== Sus scrofa Very-long-chain (3R)-3-hydroxyacyl-CoA dehydratase (HACD2) ==

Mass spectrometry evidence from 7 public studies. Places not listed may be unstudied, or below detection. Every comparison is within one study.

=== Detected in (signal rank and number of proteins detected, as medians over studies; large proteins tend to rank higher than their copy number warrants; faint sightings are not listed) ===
breast | rank 800 of 2200 (1 study)
cecum | rank 1300 of 3500 (1 study)
jejunum | rank 1400 of 3500 (1 study)
pancreatic ductal organoids | rank 2300 of 8300 (1 study)
caudate nucleus | rank 2200 of 5100 (1 study)
ileum | rank 1900 of 3300 (1 study)
lung | rank 2800 of 6100 (1 study)
distal colon | rank 2100 of 3200 (1 study)
anterior pituitary cells | rank 3100 of 6400 (1 study)
proximal colon | rank 2400 of 3500 (1 study)
pancreas | rank 3400 of 6900 (1 study)
cerebral cortex | rank 2900 of 4600 (1 study)